== LCL2 Long chronological lifespan protein 2, Saccharomyces cerevisiae [Q08045] ==

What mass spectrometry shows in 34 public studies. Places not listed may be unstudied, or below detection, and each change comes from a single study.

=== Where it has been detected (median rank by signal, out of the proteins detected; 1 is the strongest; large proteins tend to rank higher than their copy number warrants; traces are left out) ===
* cultured cells — rank 1900 of 3800 (28 studies, middle half 1500 to 2300)

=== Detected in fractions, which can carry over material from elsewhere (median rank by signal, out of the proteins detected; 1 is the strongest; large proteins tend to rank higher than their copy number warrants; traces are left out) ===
* cultured cells, ER membranes, Rtn1 immunoisolation — rank 430 of 1600 (1 study)
* cultured cells, nucleus — rank 910 of 3300 (1 study)
* cultured cells, mitochondria — rank 1200 of 4100 (1 study)

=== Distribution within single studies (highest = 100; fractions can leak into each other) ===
* fractions of cultured cells: ER membranes, Rtn1 immunoisolation 100, crude membranes 22, whole 11, carbonate-washed membranes 10
* fractions of cultured cells: 3,000 g pellet 100, 6,000 g pellet 98, 1,000 g pellet 88, 12,000 g pellet 55, down to 24,000 g pellet 20

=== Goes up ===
* wild-type Saccharomyces cerevisiae cells grown in SCD medium; tunicamycin (4 h) vs untreated: 2.5× (n=4)
* wild-type Saccharomyces cerevisiae cells grown in SCD medium; tunicamycin (2 h) vs untreated: 1.7× (n=4)
* wild-type Saccharomyces cerevisiae cells grown in SCD medium; tunicamycin (4 h) vs untreated, in rpn4 deletion cells: 1.8× (n=4)
* BY4741 yeast cells; NatB catalytic subunit (naa20) knockout vs wild type, both in synthetic complete medium at 30 °C: 1.9× (n=4)
* whole-cell homogenate of Saccharomyces cerevisiae (strain SSY122) cells grown in SCD medium; 8 mM DTT (2 h) vs untreated: 2.5× (n=3)
* whole-cell homogenate of Saccharomyces cerevisiae (strain SSY122) cells grown in SCD medium; 2 ug/ml tunicamycin (3 h) vs untreated: 3.9× (n=3)
* haploid Saccharomyces cerevisiae cells grown in SCD medium; prior heat shock vs no heat shock, 1 h glucose starvation: 1.5× (n=4)
* mitochondria isolated from Saccharomyces cerevisiae YPH499 cells; 37 °C vs 23 °C in wild type: 2× (n=4)

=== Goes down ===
* clarified lysate of Saccharomyces cerevisiae BY4742 cells from log-phase culture; desiccated and rehydrated soluble fraction vs total lysate: 1.7× (n=3)

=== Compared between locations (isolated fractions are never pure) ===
* Saccharomyces cerevisiae cells expressing Elo3 bait grown in SCD complete medium; Elo3-isolated ER membranes vs whole cell lysate: 1.8× higher (n=3)
* Saccharomyces cerevisiae cells expressing Rtn1 bait grown in SCD complete medium; Rtn1-isolated ER membranes vs whole cell lysate: 1.6× higher (n=3)